== Os05g0536400 protein (Os05g0536400), Oryza sativa ==

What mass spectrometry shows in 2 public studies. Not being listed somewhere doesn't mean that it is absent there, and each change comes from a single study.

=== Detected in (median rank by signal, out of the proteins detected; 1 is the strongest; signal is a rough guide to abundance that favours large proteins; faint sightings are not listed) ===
- seedling: #780 of 4200 (1 study)
- shoot (Oryza sativa with Rhizoctonia solani): #910 of 4300 (1 study)
- shoot: #1200 of 4300 (1 study)